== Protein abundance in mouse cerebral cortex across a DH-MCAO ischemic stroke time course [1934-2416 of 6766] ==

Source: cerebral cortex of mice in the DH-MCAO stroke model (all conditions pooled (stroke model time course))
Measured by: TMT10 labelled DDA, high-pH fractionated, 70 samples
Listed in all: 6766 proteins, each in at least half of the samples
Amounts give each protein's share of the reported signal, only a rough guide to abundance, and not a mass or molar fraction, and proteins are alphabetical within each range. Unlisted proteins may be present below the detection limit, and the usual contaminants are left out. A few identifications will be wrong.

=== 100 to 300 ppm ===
Symbol	Protein id
Acap2	Q6ZQK5
Acp6	Q8BP40
Alg2	Q9DBE8
Ampd3	O08739
Anxa4	P97429
Apod	P51910
Arfip2	Q8K221
Arhgap44	Q5SSM3
Arpp21	Q9DCB4
Atg3	Q9CPX6
Atpaf1	Q811I0
C1qa	P98086
C1qb	P14106
C1qc	Q02105
Cacnb4	Q8R0S4
Camsap1	A2AHC3
Camsap2	Q8C1B1
Capza1	P47753
Cbs	Q91WT9
Cdc5l	Q6A068
Celf4	Q7TSY6
Cfb	P04186
Chgb	P16014
Chmp5	Q9D7S9
Cnpy3	Q9DAU1
Cope	O89079
Coro2a	Q8C0P5
Cpsf7	Q8BTV2
Crot	Q9DC50
Cstb	Q62426
Cuta	Q9CQ89
Ddi2	A2ADY9
Decr1	Q9CQ62
Dlgap2	Q8BJ42
Dmd	P11531
Dpp7	Q9ET22
Edf1	Q9JMG1
Eef1e1	Q9D1M4
Elmo1	Q8BPU7
Enah	Q03173
Erlin2	Q8BFZ9
Exoc4	O35382
Exoc8	Q6PGF7
Fabp7	P51880
Fam136a	Q9CR98
Fn3k	Q9ER35
Ftl1	P29391
Gcn1	E9PVA8
Gga3	Q8BMI3
Grn	P28798
Gyg1	Q9R062
Hcls1	P49710
Hdac6	Q9Z2V5
Hsd17b12	O70503
Ilkap	Q8R0F6
Isoc1	Q91V64
Itih3	Q61704
Itih4	A6X935
Larp1	Q6ZQ58
Lars2	Q8VDC0
Lims1	Q99JW4
Lrrc57	Q9D1G5
Map6d1	Q14BB9
Mapk8	Q91Y86
Mesd	Q9ERE7
Mob4	Q6PEB6
Mpp1	P70290
Mrpl12	Q9DB15
Mrtfb	P59759
Mta2	Q9R190
Mtmr1	Q9Z2C4
Naa10	Q9QY36
Nagk	Q9QZ08
Ndufa13	Q9ERS2
Ndufc2	Q9CQ54
Necab1	Q8BG18
Nenf	Q9CQ45
Nipsnap3b	Q9CQE1
Ntrk2	P15209
Nucks1	Q80XU3
Oscp1	Q8BHW2
Pcna	P17918
Pdk1	Q8BFP9
Pdp1	Q3UV70
Phf5a	P83870
Pitpnm1	O35954
Plcb3	P51432
Plxna1	P70206
Polr2b	Q8CFI7
Ppfia2	Q8BSS9
Prmt8	Q6PAK3
Prnp	P04925
Prpf40a	Q9R1C7
Prpsap2	Q8R574
Psme3	P61290
Ptges2	Q8BWM0
Ptma	P26350
Ptn	P63089
Ptrhd1	D3Z4S3
Pygl	Q9ET01
Qki	Q9QYS9
Rabggtb	P53612
Rbm26	Q6NZN0
Rcn1	Q05186
Rims1	Q99NE5
Rpl14	Q9CR57
Rpl22	P67984
Rps14	P62264
Rps23	P62267
Rps27	Q6ZWU9
Rps6ka1	P18653
Rptor	Q8K4Q0
Sardh	Q99LB7
Sart1	Q9Z315
Sccpdh	Q8R127
Scpep1	Q920A5
Sephs1	Q8BH69
Sh3bgrl2	Q8BG73
Sh3glb1	Q9JK48
Shank1	D3YZU1
Sipa1l1	Q8C0T5
Slc2a3	P32037
Snrpa	Q62189
Snrpb2	Q9CQI7
Snta1	Q61234
Sorl1	O88307
Srp54	P14576
Srsf2	Q62093
Stk32c	Q8QZV4
Stx7	O70439
Syt7	Q9R0N7
Tbcd	Q8BYA0
Tbl1x	Q9QXE7
Thyn1	Q91YJ3
Tmod1	P49813
Tnpo2	Q99LG2
Tprg1l	Q9DBS2
Tra2b	P62996
Trim32	Q8CH72
Ttc1	Q91Z38
Ttc7b	E9Q6P5
Txlna	Q6PAM1
Txndc12	Q9CQU0
Uba5	Q8VE47
Ublcp1	Q8BGR9
Ubqln2	Q9QZM0
Ubqln4	Q99NB8
Ubxn1	Q922Y1
Ufd1	P70362
Urod	P70697
Vps13c	Q8BX70
Wdr26	Q8C6G8
Wnk2	Q3UH66
Zc3h15	Q3TIV5
Znf638	Q61464

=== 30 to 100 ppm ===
Gene	Protein id
Abhd12	Q99LR1
Abi2	P62484
Abraxas2	Q3TCJ1
Adcy9	P51830
Adrm1	Q9JKV1
Agap1	Q8BXK8
Aida	Q8C4Q6
Aif1	O70200
Aimp2	Q8R010
Aip	O08915
Akt1	P31750
Aldh3a2	P47740
Alyref	O08583
Amdhd2	Q8JZV7
Anks1b	Q8BIZ1
Anp32e	P97822
Apba1	B2RUJ5
Apip	Q9WVQ5
Aplp2	Q06335
Apmap	Q9D7N9
Apoa4	P06728
Apoh	Q01339
Apoo	Q9DCZ4
Arf6	P62331
Arfgap2	Q99K28
Arfgef2	A2A5R2
Arhgap26	Q6ZQ82
Arhgap5	P97393
Arih1	Q9Z1K5
Arl8a	Q8VEH3
Armc8	Q9DBR3
Arpp19	P56212
As3mt	Q91WU5
Ate1	Q9Z2A5
Atg4b	Q8BGE6
Atp1b3	P97370
Atp6ap1	Q9R1Q9
Atp6v1g1	Q9CR51
Bag5	Q8CI32
Bcas3	Q8CCN5
Bcat2	O35855
Bckdha	P50136
Bles03	Q8VD62
Bltp3b	A2RSJ4
Brox	Q8K2Q7
Brsk1	Q5RJI5
Btf3	Q64152
C2cd2l	Q80X80
Cad	B2RQC6
Cadps2	Q8BYR5
Calcoco1	Q8CGU1
Camk2n1	Q6QWF9
Capn1	O35350
Carm1	Q9WVG6
Carmil2	Q3V3V9
Cast	P51125
Cbx1	P83917
Ccdc177	Q3UHB8
Ccdc91	Q9D8L5
Ccsap	Q8QZT2
Cd34	Q64314
Cd9	P40240
Cdc42bpa	Q3UU96
Cenpv	Q9CXS4
Cfap418	Q3UJP5
Cherp	Q8CGZ0
Chmp2a	Q9DB34
Chmp3	Q9CQ10
Chn1	Q91V57
Clvs1	Q9D4C9
Cmc4	Q61908
Cnksr2	Q80YA9
Cntn4	Q69Z26
Copg2	Q9QXK3
Creld1	Q91XD7
Ctnnd1	P30999
Cyp46a1	Q9WVK8
Cyria	Q8BHZ0
Ddost	O54734
Dffa	O54786
Dgkq	Q6P5E8
Dhdh	Q9DBB8
Dhx30	Q99PU8
Diras1	Q91Z61
Dkk3	Q9QUN9
Dlgap4	B1AZP2
Dnaja3	Q99M87
Dnaja4	Q9JMC3
Dnajb4	Q9D832
Dock3	Q8CIQ7
Drg2	Q9QXB9
Dynlrb1	P62627
Echdc1	Q9D9V3
Edc4	Q3UJB9
Efr3b	Q6ZQ18
Ehd4	Q9EQP2
Eif1	P48024
Elmo2	Q8BHL5
Elp1	Q7TT37
Elp2	Q91WG4
Eml4	Q3UMY5
Enpp2	Q9R1E6
Eps15	P42567
Erc1	Q99MI1
Ermn	Q5EBJ4
Exoc2	Q9D4H1
Exoc3	Q6KAR6
F13a1	Q8BH61
Fbxo3	Q9DC63
Fdxr	Q61578
Fkbp8	O35465
Flad1	Q8R123
Flii	Q9JJ28
Fmr1	P35922
Fuom	Q8R2K1
Galk2	Q68FH4
Gapvd1	Q6PAR5
Gcat	O88986
Gcdh	Q60759
Gclm	O09172
Gdap1	O88741
Gfra2	O08842
Gfus	P23591
Gipc1	Q9Z0G0
Glrx5	Q80Y14
Gmpr2	Q99L27
Gna11	P21278
Gng12	Q9DAS9
Gsk3a	Q2NL51
Gstz1	Q9WVL0
Gtf2f2	Q8R0A0
Gtpbp1	O08582
Gusb	P12265
Gys1	Q9Z1E4
H2ax	P27661
H3-3a/H3-5	P84244
Hdac2	P70288
Hebp1	Q9R257
Hecw2	Q6I6G8
Hmgb2	P30681
Hmox2	O70252
Hrg	Q9ESB3
Hsd17b8	P50171
Hsdl2	Q2TPA8
Hycc2	Q8C729
Iah1	Q9DB29
Igbp1	Q61249
Ilk	O55222
Ipcef1	Q5DU31
Ipo9	Q91YE6
Isca1	Q9D924
Isca2	Q9DCB8
Itsn2	Q9Z0R6
Jpt1	P97825
Katnal1	Q8K0T4
Kcna1	P16388
Khdrbs3	Q9R226
Lactb2	Q99KR3
Lingo1	Q9D1T0
Llgl1	Q80Y17
Lrrc59	Q922Q8
Lsm6	P62313
Ltf	P08071
Luc7l2	Q7TNC4
Luc7l3	Q5SUF2
Lxn	P70202
Lypla1	P97823
Lyrm4	Q8K215
Macrod1	Q922B1
Macrod2	Q3UYG8
Manba	Q8K2I4
Mbnl1	Q9JKP5
Mcu	Q3UMR5
Mdp1	Q9D967
Mecp2	Q9Z2D6
Mfn2	Q80U63
Mlf2	Q99KX1
Mpp3	O88910
Mrpl11	Q9CQF0
Msrb2	Q78J03
Mtch2	Q791V5
Mtmr7	Q9Z2C9
Mup18/Mup6/Mup11	A2BIM8
Mycbp	Q9EQS3
Myl6b	Q8CI43
Nck1	Q99M51
Ncs1	Q8BNY6
Ndufa3	Q9CQ91
Ndufb7	Q9CR61
Ndufb8	Q9D6J5
Necab2	Q91ZP9
Nfu1	Q9QZ23
Nhlrc2	Q8BZW8
Nlgn3	Q8BYM5
Nrn1	Q8CFV4
Nt5m	Q8VCE6
Nudcd1	Q6PIP5
Numb	Q9QZS3
Ocrl	Q6NVF0
Ogfod1	Q3U0K8
Ostf1	Q62422
Oxnad1	Q8VE38
Oxsr1	Q6P9R2
Pafah1b3	Q61205
Pbdc1	Q9D0B6
Pcp4l1	Q6W8Q3
Pcsk1n	Q9QXV0
Pcyox1	Q9CQF9
Pdcd6	P12815
Pde4d	Q01063
Pdk2	Q9JK42
Pdpk1	Q9Z2A0
Pef1	Q8BFY6
Pfdn6	Q03958
Pfkfb2	P70265
Pgam5	Q8BX10
Phkb	Q7TSH2
Phospho1	Q8R2H9
Pik3r1	P26450
Pir	Q9D711
Pitpnb	P53811
Pkia	P63248
Plch2	A2AP18
Plcxd3	Q8BLJ3
Plin3	Q9DBG5
Plxnb1	Q8CJH3
Pnpo	Q91XF0
Ppih	Q9D868
Ppil1	Q9D0W5
Ppp2r2d	Q925E7
Ppp4r2	Q0VGB7
Ppp6r3	Q922D4
Prkar1b	P12849
Prpf3	Q922U1
Prps2	Q9CS42
Rab11fip5	Q8R361
Rab12	P35283
Rab21	P35282
Rab3d	P35276
Rab4b	Q91ZR1
Rad23a	P54726
Ralbp1	Q62172
Ranbp9	P69566
Rasa3	Q60790
Rasgrf2	P70392
Rbfox1	Q9JJ43
Rbm12	Q8R4X3
Rbm39	Q8VH51
Rbsn	Q80Y56
Rbx1	P62878
Rcan1	Q9JHG6
Rfk	Q8CFV9
Rmdn1	Q9DCV4
Rpl29	P47915
Rpl36	P47964
Rpl36a	P83882
Rpl38	Q9JJI8
Rpn2	Q9DBG6
Rps26	P62855
Rragc	Q99K70
RtcA	Q9D7H3
S100a9	P31725
Sars2	Q9JJL8
Scamp5	Q9JKD3
Scly	Q9JLI6
Sdr39u1	Q5M8N4
Selenoo	Q9DBC0
Serpinh1	P19324
Serpini1	O35684
Sez6l	Q6P1D5
Sez6l2	Q4V9Z5
Sfxn1	Q99JR1
Sirt5	Q8K2C6
Slc27a4	Q91VE0
Slc32a1	O35633
Smc3	Q9CW03
Smu1	Q3UKJ7
Snph	Q80U23
Snx4	Q91YJ2
Sorbs2	Q3UTJ2
Sort1	Q6PHU5
Spock2	Q9ER58
Srrm1	Q52KI8
Srsf5	O35326
Stard10	Q9JMD3
Stmn2	P55821
Stxbp5	Q8K400
Syngr3	Q8R191
Syt12	Q920N7
Tbc1d10b	Q8BHL3
Tma7	Q8K003
Tmsb10	Q6ZWY8
Top1	Q04750
Tpmt	O55060
Trappc11	B2RXC1
Trappc6b	Q9D289
Trappc9	Q3U0M1
Trim9	Q8C7M3
Tsg101	Q61187
Ttc38	A3KMP2
Ttc9	Q3V038
Ttl	P38585
Txndc17	Q9CQM5
Txnrd2	Q9JLT4
Uap1	Q91YN5
Ube2d3	P61079
Ube2z	Q3UE37
Ubl4a	P21126
Ubl5	Q9EPV8
Ufc1	Q9CR09
Unc13a	Q4KUS2
Usp11	Q99K46
Usp8	Q80U87
Vps16	Q920Q4
Vps18	Q8R307
Vps4a	Q8VEJ9
Vps50	Q8CI71
Vps51	Q3UVL4
Vps52	Q8C754
Vps53	Q8CCB4
Wbp11	Q923D5
Wdr54	Q9R0D8
Ylpm1	Q9R0I7
Zc3h4	Q6ZPZ3
Zer1	Q80ZJ6
Zmat2	Q9CPW7
Znf207	Q9JMD0
Zwint	Q9CQU5